**Homo sapiens AATK (Serine/threonine-protein kinase LMTK1) [Q6ZMQ8]**

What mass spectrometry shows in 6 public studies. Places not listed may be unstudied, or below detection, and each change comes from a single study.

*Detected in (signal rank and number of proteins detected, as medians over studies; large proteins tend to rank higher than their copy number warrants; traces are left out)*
• neutrophils: rank 3100 of 5000 (1 study)
• white matter: rank 4000 of 6900 (1 study)
• prefrontal cortex: rank 4700 of 8500 (1 study)
• D283 Med cells: rank 5900 of 9600 (1 study)

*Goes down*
• large cell neuroendocrine carcinoma vs adenocarcinoma, in early-stage non-small cell lung cancer tumours: 1.3× (n=10)

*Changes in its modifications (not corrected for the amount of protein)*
• S495 phosphorylation (Q6ZMQ8): 10% serum (10 min) vs untreated, in human MIA PaCa-2 cells: 7.3× lower (n=4)